Title: Homo sapiens PAIP1 Polyadenylate-binding protein-interacting protein 1 (entries 1 to 267 of 802)

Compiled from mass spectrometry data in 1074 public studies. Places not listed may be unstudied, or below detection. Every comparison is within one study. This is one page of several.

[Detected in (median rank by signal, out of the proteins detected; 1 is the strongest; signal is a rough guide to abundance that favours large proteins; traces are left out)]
- HEK293A cells [no. 400 of 4400 (1 study)]
- neural stem cells [no. 690 of 8400 (2 studies, 570 to 800)]
- OV81.2 cells [no. 650 of 7200 (1 study)]
- LM3 cells [no. 630 of 5300 (1 study)]
- BxPC-3 cells [no. 520 of 3300 (3 studies, 450 to 1200)]
- neuroepithelial stem cells [no. 550 of 3200 (1 study)]
- QBI-293 cells [no. 830 of 7000 (1 study)]
- DU145 cells [no. 790 of 6200 (2 studies, 640 to 940)]
- iPSC-derived dopaminergic neurons [no. 940 of 8800 (1 study)]
- lymphoma cell lines [no. 970 of 9100 (1 study)]
- LPS141 cells [no. 890 of 6600 (1 study)]
- differentiated neurons [no. 650 of 3200 (1 study)]
- myotubes [no. 810 of 4800 (1 study)]
- MFM223 and MDA-MB-231 cells [no. 980 of 6900 (1 study)]
- NCI-H2030 cells [no. 900 of 5600 (2 studies)]
- germinal vesicle oocytes [no. 960 of 6000 (1 study)]
- Huh7 cells [no. 1000 of 7200 (11 studies, middle half 790 to 2000)]
- HEK293 Flp-In cells [no. 1100 of 8400 (1 study)]
- AC16 cells [no. 1000 of 6500 (2 studies, 860 to 1200)]
- SK-MEL-2 cells [no. 1000 of 6600 (1 study)]
- H441 cells [no. 1100 of 7700 (2 studies, 1100 to 1200)]
- BT-474 cells [no. 990 of 5800 (4 studies, 590 to 1700)]
- colon cancer cells [no. 1000 of 6100 (1 study)]
- induced neurons [no. 1100 of 6200 (5 studies, 510 to 2200)]
- HCT-15 cells [no. 1000 of 5900 (2 studies, 990 to 1100)]
- NCI-H1975 cells [no. 1200 of 7900 (1 study)]
- HAP1 cells [no. 1200 of 7000 (12 studies, middle half 960 to 1600)]
- oocytes [no. 600 of 1900 (1 study)]
- cholangiocytes [no. 1200 of 7500 (1 study)]
- pluripotent stem cells [no. 1000 of 5600 (1 study)]
- A549-hACE2 cells (Homo sapiens with Severe acute respiratory syndrome coronavirus 2) [no. 1200 of 6700 (1 study)]
- BT-20 cells [no. 1100 of 6000 (2 studies, 590 to 1600)]
- PC-3 cells [no. 1100 of 6400 (9 studies, middle half 900 to 1300)]
- A549-hACE2 cells [no. 1200 of 6700 (1 study)]
- SW620 cells [no. 1200 of 6500 (5 studies, 1000 to 2400)]
- iPSC-derived astrocytes (Homo sapiens with JC polyomavirus) [no. 1300 of 7600 (1 study)]
- H460 cells [no. 1200 of 6500 (1 study)]
- A2780 cells [no. 1300 of 7300 (3 studies, 1100 to 1700)]
- LX-2 cells [no. 1300 of 7300 (2 studies, 920 to 1600)]
- VL-17A cells [no. 1200 of 6100 (1 study)]
- H1299 cells [no. 1300 of 7300 (3 studies, 410 to 2300)]
- jejunal enteroids [no. 1200 of 6700 (1 study)]
- hTERT RPE-1 cells [no. 1300 of 7100 (3 studies, 1200 to 2600)]
- GAMG cells [no. 1300 of 7000 (2 studies, 1200 to 1300)]
- MAST109 cells [no. 1400 of 8700 (1 study)]
- 2-cell embryo [no. 1200 of 6100 (1 study)]
- Ishikawa cells [no. 1100 of 5400 (2 studies, 1000 to 1200)]
- NB1 cells [no. 1400 of 8300 (2 studies)]
- LP-1 cells [no. 1400 of 8100 (1 study)]
- lentoid bodies [no. 1500 of 8700 (1 study)]
- KM12SM cells [no. 1300 of 6700 (1 study)]
- LS180 cells [no. 1700 of 11000 (1 study)]
- BE(2)-C cells [no. 1200 of 5400 (2 studies, 810 to 1500)]
- Huh7 cells (Homo sapiens with Poliovirus) [no. 670 of 1800 (1 study)]
- Huh7 cells (Homo sapiens with Zika virus) [no. 680 of 1800 (1 study)]
- PSN1 cells [no. 1500 of 8900 (1 study)]
- telencephalic organoids [no. 1200 of 5900 (1 study)]
- pancreatic cancer cell lines [no. 960 of 3500 (1 study)]
- iPSC-derived midbrain progenitor cells [no. 1300 of 6700 (1 study)]
- MCF7 and T47D cells [no. 1400 of 7400 (1 study)]
- KCNR cells [no. 1500 of 8700 (1 study)]
- MNT-1 cells [no. 1200 of 5800 (2 studies, 970 to 1500)]
- NCI-H660 cells [no. 1600 of 9500 (1 study)]
- gingival fibroblasts (Homo sapiens with Human alphaherpesvirus 1) [no. 1200 of 5200 (1 study)]
- iPSC-derived midbrain dopaminergic neurons [no. 1400 of 6800 (2 studies, 1300 to 1400)]
- Mast97 cells [no. 1500 of 8700 (1 study)]
- iPSC-derived neuronal cells [no. 1500 of 7600 (1 study)]
- OVCAR-3 cells [no. 1600 of 8700 (2 studies, 1300 to 1800)]
- intestinal epithelial cell monolayers [no. 1200 of 5500 (1 study)]
- KM12C cells [no. 1400 of 6800 (1 study)]
- NCI-H1650 cells [no. 990 of 3300 (1 study)]
- KURAMOCHI cells [no. 1200 of 5100 (1 study)]
- SK-MEL-28 cells [no. 1800 of 11000 (1 study)]
- tear fluid [no. 940 of 3000 (3 studies, 690 to 1800)]
- neural progenitor cells [no. 1400 of 6500 (4 studies, 1300 to 1500)]
- HUVEC-CS cells [no. 1300 of 5900 (1 study)]
- OECM-1 cells [no. 1400 of 6700 (1 study)]
- HEK293 cells [no. 1300 of 6000 (45 studies, middle half 1100 to 1800)]
- embryo [no. 600 of 1200 (1 study)]
- HT-29 cells [no. 1500 of 7500 (5 studies, 1300 to 3100)]
- pericytes (Homo sapiens with Human immunodeficiency virus 1 with Severe acute respiratory syndrome coronavirus 2) [no. 1400 of 6500 (1 study)]
- cardiac endothelial cells [no. 1600 of 8400 (1 study)]
- aortic smooth muscle cells [no. 1300 of 5300 (1 study)]
- brain endothelial cells [no. 1600 of 8500 (1 study)]
- BEAS-2B cells [no. 1300 of 5100 (2 studies, 750 to 1800)]
- WM239A cells [no. 1500 of 7200 (1 study)]
- WaGa cells (Homo sapiens with Merkel cell polyomavirus) [no. 1100 of 4200 (1 study)]
- stem cell-derived islets [no. 1200 of 4700 (1 study)]
- Ewing sarcoma cells [no. 1500 of 7300 (1 study)]
- SK-MEL-147 cells [no. 1600 of 8000 (1 study)]
- K562 cells [no. 1400 of 5900 (23 studies, middle half 1100 to 1800)]
- lung endothelial cells [no. 1700 of 8500 (1 study)]
- dermal microvascular endothelial cells [no. 1500 of 6700 (2 studies, 740 to 2200)]
- SCC61 cells [no. 1000 of 3300 (1 study)]
- pericytes (Homo sapiens with Severe acute respiratory syndrome coronavirus 2) [no. 1500 of 6500 (1 study)]
- A549-ACE2 cells [no. 1400 of 5700 (3 studies, 1400 to 2100)]
- synovial fibroblasts [no. 1200 of 4100 (2 studies, 1100 to 1200)]
- A549 cells [no. 1400 of 6300 (28 studies, middle half 1200 to 2200)]
- blood outgrowth endothelial cells [no. 1700 of 8300 (1 study)]
- A549-ACE2 cells (Homo sapiens with Severe acute respiratory syndrome coronavirus 2) [no. 1400 of 5700 (3 studies, 1300 to 2100)]
- liver endothelial cells [no. 1700 of 8400 (1 study)]
- LS1034 cells [no. 1600 of 7900 (1 study)]
- BT12 cells [no. 900 of 2400 (1 study)]
- endometrial organoids [no. 610 of 1100 (1 study)]
- A549-ACE2 cells (Homo sapiens with Severe acute respiratory syndrome-related coronavirus) [no. 1400 of 5700 (1 study)]
- iPSC-derived neurons [no. 1600 of 6800 (6 studies, 1100 to 2500)]
- OKF6/TERT1 cells [no. 1200 of 4100 (1 study)]
- jejunal mucosa [no. 1500 of 6400 (1 study)]
- ReN-derived astrocytes [no. 930 of 2300 (1 study)]
- LN-18 cells [no. 920 of 2300 (1 study)]
- trophectoderm-like cells [no. 1800 of 8600 (1 study)]
- A673 cells [no. 1500 of 5900 (2 studies, 1400 to 1600)]
- U2OS cells [no. 1400 of 5200 (18 studies, middle half 970 to 1600)]
- Merkel cell carcinoma xenograft tumor (Homo sapiens with Mus musculus) [no. 2000 of 11000 (1 study)]
- ventricular zone [no. 990 of 2600 (1 study)]
- LGG275 astrocytoma cells [no. 1400 of 5300 (1 study)]
- THP-1 cells (Homo sapiens with Semliki Forest virus) [no. 1400 of 4900 (1 study)]
- T-REx-293 cells [no. 1600 of 7100 (2 studies, 1300 to 2000)]
- BJ-5ta cells [no. 1600 of 6400 (1 study)]
- cervical squamous cell carcinoma cells [no. 1600 of 6300 (1 study)]
- LNCaP cells [no. 1500 of 6000 (7 studies, 1100 to 1900)]
- trophoblast stem cells [no. 1400 of 5200 (2 studies, 1200 to 1600)]
- limbal epithelial stem cells [no. 1300 of 4100 (1 study)]
- kidney endothelial cells [no. 1800 of 8500 (1 study)]
- RC-K8 cells [no. 1800 of 7800 (1 study)]
- A431/CCKBR cells [no. 1200 of 3500 (1 study)]
- Flp-In T-REx 293 cells [no. 1800 of 8300 (1 study)]
- iPSC-derived cardiomyocyte differentiation culture [no. 1300 of 4400 (1 study)]
- SiHa cells [no. 760 of 1400 (1 study)]
- prostate cancer organoids [no. 1700 of 7100 (1 study)]
- frontal lobe [no. 1100 of 3000 (1 study)]
- maternal-fetal contact region [no. 700 of 1200 (1 study)]
- endothelial colony forming cells [no. 1800 of 8300 (1 study)]
- Patu-T cells [no. 1100 of 2800 (1 study)]
- MRC-5 cells [no. 1600 of 5900 (1 study)]
- SET-2 cells [no. 1600 of 5900 (1 study)]
- MOLM-13 cells [no. 1600 of 5800 (3 studies, 1300 to 2200)]
- OV231 cells [no. 1700 of 7200 (1 study)]
- SW480 cells [no. 1700 of 6900 (7 studies, 1400 to 3800)]
- choroid plexus organoids [no. 1600 of 6300 (1 study)]
- A549 cells (Homo sapiens with Influenza B virus) [no. 1500 of 5300 (1 study)]
- OE33 cells [no. 1500 of 5500 (1 study)]
- EA.hy926 cells [no. 1800 of 7900 (2 studies, 1500 to 2100)]
- 1321N1 cells [no. 2100 of 11000 (1 study)]
- pancreatic duct-like organoids [no. 1500 of 5200 (2 studies, 1400 to 1600)]
- Flp-In 293 cells [no. 1800 of 7700 (1 study)]
- T-ALL cells [no. 1800 of 7500 (1 study)]
- Panc-1 cells [no. 1600 of 6200 (6 studies, 1200 to 3100)]
- UT-7 cells [no. 1600 of 5900 (1 study)]
- NIH:OVCAR-3 cells [no. 1500 of 4900 (1 study)]
- astrocytes [no. 1300 of 4000 (3 studies, 1200 to 3500)]
- induced hepatocytes [no. 1600 of 5900 (1 study)]
- BT-549 cells [no. 1600 of 5900 (4 studies, 1000 to 3000)]
- MRC-5 cells (Homo sapiens with Simian adenovirus Y25 with Severe acute respiratory syndrome coronavirus 2) [no. 1600 of 5900 (1 study)]
- HEL cells [no. 1600 of 5500 (1 study)]
- NCI-H292 cells [no. 950 of 2000 (1 study)]
- RS4;11 cells [no. 1600 of 5800 (1 study)]
- ovarian tumor [no. 1800 of 7300 (3 studies, 1800 to 1900)]
- HUVEC [no. 1700 of 6300 (6 studies, 1200 to 3400)]
- MCF-7 cells [no. 1500 of 5000 (27 studies, middle half 1200 to 2000)]
- kidney tubular epithelial cells [no. 2000 of 9200 (1 study)]
- SH-SY5Y cells [no. 1800 of 7300 (14 studies, middle half 1400 to 2100)]
- SK-N-BE(2) cells [no. 1700 of 6600 (2 studies, 1600 to 1800)]
- T47D cells [no. 1500 of 4800 (7 studies, 960 to 2300)]
- U251 cells [no. 1600 of 5400 (3 studies, 1400 to 2100)]
- glioma stem cells [no. 1800 of 7000 (3 studies, 1800 to 1900)]
- Huh7 cells (Homo sapiens with Dengue virus) [no. 910 of 1800 (1 study)]
- T24 cells [no. 1400 of 4400 (4 studies, 940 to 1800)]
- IMR-90 cells [no. 1800 of 7500 (1 study)]
- granulosa cells [no. 1600 of 5700 (1 study)]
- Caki-2 cells [no. 1200 of 3300 (1 study)]
- SK-OV-3 cells [no. 1300 of 3900 (5 studies, 920 to 2000)]
- A375R cells [no. 1600 of 5600 (1 study)]
- MDA-MB-436 cells [no. 880 of 1600 (1 study)]
- HBEC3-KT cells [no. 1500 of 4600 (1 study)]
- A375 cells [no. 1700 of 5900 (14 studies, middle half 1500 to 2100)]
- colon organoids [no. 1900 of 7500 (1 study)]
- A-498 cells [no. 1600 of 5300 (2 studies, 1200 to 2000)]
- THP-1 cells (Homo sapiens with Mycobacterium marinum) [no. 1200 of 3100 (1 study)]
- ME-1 cells [no. 1700 of 5800 (1 study)]
- esophagus [no. 1700 of 5800 (3 studies, 1100 to 3800)]
- PL-21 cells [no. 1700 of 5700 (1 study)]
- SUM159PT cells [no. 1700 of 5600 (5 studies, 790 to 2600)]
- OVSAHO cells [no. 1600 of 5000 (1 study)]
- LUHMES cells [no. 1500 of 4700 (2 studies, 1300 to 1800)]
- iPSC-derived cardiomyocytes [no. 1500 of 4600 (8 studies, middle half 1500 to 1800)]
- endometrium [no. 1400 of 4000 (1 study)]
- 22Rv1 cells [no. 1600 of 5100 (6 studies, 510 to 2200)]
- pericytes [no. 1800 of 6500 (1 study)]
- JHOC-5 cells [no. 1900 of 6900 (2 studies)]
- PEO1 cells [no. 1800 of 6300 (1 study)]
- fibroblasts (Homo sapiens with Murine respirovirus) [no. 1900 of 7300 (1 study)]
- SK-BR-3 cells [no. 1700 of 5600 (3 studies, 1400 to 2600)]
- placenta barrier model [no. 1900 of 7000 (1 study)]
- frontal cortex [no. 1700 of 5500 (2 studies, 1600 to 1800)]
- colorectal adenoma [no. 1600 of 5200 (2 studies, 1500 to 1800)]
- SU-DIPGXIII cells [no. 1200 of 2600 (1 study)]
- MDA-MB-415 cells [no. 1400 of 4000 (1 study)]
- anterior lens capsule [no. 1700 of 5500 (1 study)]
- EOL-1 cells [no. 1700 of 5900 (1 study)]
- RD cells [no. 2000 of 7700 (2 studies, 1900 to 2200)]
- EGI-1 cells [no. 1700 of 5800 (1 study)]
- SNU-C5 cells [no. 2000 of 8000 (1 study)]
- HCC1937 cells [no. 1500 of 4100 (1 study)]
- SNU-C5 cells (Homo sapiens with Escherichia coli) [no. 2200 of 9100 (1 study)]
- cortical plate [no. 1200 of 2600 (1 study)]
- LOUCY cells [no. 1400 of 3600 (1 study)]
- HCT116 cells [no. 1700 of 5400 (31 studies, middle half 1300 to 1900)]
- MCF10A cells [no. 1700 of 5600 (9 studies, middle half 1600 to 1800)]
- OCI-AML3 cells [no. 1500 of 4300 (3 studies, 1300 to 2400)]
- hESC-derived organoids [no. 2000 of 7200 (1 study)]
- pancreatic β-like cell spheroids [no. 1100 of 2400 (1 study)]
- PLB-985 cells [no. 1800 of 5900 (1 study)]
- KG-1 cells [no. 1800 of 6000 (1 study)]
- induced pluripotent stem cells [no. 2000 of 7300 (18 studies, middle half 1500 to 2300)]
- MDA-MB-468 cells [no. 1800 of 5600 (5 studies, 1100 to 2500)]
- A431 cells [no. 1800 of 6200 (4 studies, 1400 to 2700)]
- patient-derived glioblastoma cells [no. 1500 of 4100 (1 study)]
- KG-1a cells [no. 1800 of 6000 (1 study)]
- KBM-7 cells [no. 2100 of 7500 (1 study)]
- glioblastoma cells [no. 1900 of 6400 (5 studies, 1800 to 2300)]
- HPAC cells [no. 1200 of 2400 (3 studies, 970 to 1400)]
- brain microvascular endothelial cells [no. 1700 of 4900 (5 studies, 1300 to 1700)]
- hippocampal graft (Homo sapiens with Mus musculus) [no. 2100 of 7600 (1 study)]
- MKL-1 cells (Homo sapiens with Merkel cell polyomavirus) [no. 1500 of 3900 (1 study)]
- left ventricle myocardium [no. 1300 of 2800 (1 study)]
- DLD-1 cells [no. 1600 of 4600 (7 studies, 710 to 1800)]
- brainstem [no. 1500 of 4000 (1 study)]
- lung [no. 1800 of 5800 (3 studies, 1600 to 2300)]
- Hs 578T cells [no. 1800 of 5600 (2 studies, 990 to 2600)]
- GP2d cells [no. 1900 of 6200 (1 study)]
- bone marrow mesenchymal stromal cells [no. 1700 of 4800 (2 studies, 1300 to 2000)]
- PNT1A cells [no. 1800 of 5300 (1 study)]
- H4 cells [no. 1700 of 5100 (1 study)]
- mature monocyte-derived dendritic cells [no. 1500 of 3800 (1 study)]
- OMM2.5 cells [no. 1400 of 3400 (1 study)]
- RERF-LC-KJ cells [no. 1400 of 3300 (1 study)]
- T cells [no. 1500 of 3700 (5 studies, 1200 to 2200)]
- AMO-1 cells [no. 1800 of 5300 (1 study)]
- MV4-11 cells [no. 2000 of 6700 (5 studies, 1700 to 3800)]
- Caki-1 cells [no. 1400 of 3400 (1 study)]
- mammary epithelial and breast cancer cell lines [no. 1600 of 4300 (1 study)]
- HT-1080 cells [no. 2000 of 6600 (4 studies, 1400 to 2500)]
- HepG2 cells [no. 1900 of 6000 (20 studies, middle half 1500 to 2200)]
- BLM cells [no. 2200 of 7700 (1 study)]
- cerebral organoids [no. 1900 of 6100 (7 studies, 1300 to 3500)]
- enteroids [no. 2000 of 6300 (1 study)]
- bronchial epithelial cells (Homo sapiens with Severe acute respiratory syndrome coronavirus 2) [no. 1800 of 5400 (1 study)]
- organotypic epidermis [no. 2000 of 6700 (1 study)]
- stem cell-derived cardiomyocyte aggregates [no. 1600 of 4000 (1 study)]
- 786-O cells [no. 1200 of 2200 (1 study)]
- PeTa cells [no. 1500 of 3700 (1 study)]
- HaCaT cells [no. 1900 of 5800 (5 studies, 1200 to 2900)]
- medulloblastoma tumor [no. 2300 of 8300 (1 study)]
- CHME3 cells [no. 1500 of 3800 (1 study)]
- IGROV1 cells [no. 1800 of 5200 (1 study)]
- patient-derived tumoroids [no. 2000 of 6600 (1 study)]
- bronchial epithelial cells (Homo sapiens with Severe acute respiratory syndrome-related coronavirus) [no. 1800 of 5400 (1 study)]
- lymphoblastoid cells [no. 1500 of 3600 (2 studies, 1300 to 1700)]
- ECRF24 cells [no. 1400 of 3300 (1 study)]
- OPM-2 cells [no. 2300 of 8100 (1 study)]
- KARPAS-45 cells [no. 1400 of 3400 (1 study)]
- medulla oblongata [no. 1400 of 2900 (1 study)]
- Calu-3 cells (Homo sapiens with Severe acute respiratory syndrome coronavirus 2) [no. 2200 of 7400 (4 studies, 1700 to 3000)]
- CD8+ T cells [no. 1400 of 2900 (1 study)]
- H4 neuroglioma cells [no. 1500 of 3500 (1 study)]
- CaOV3 cells [no. 1800 of 5000 (1 study)]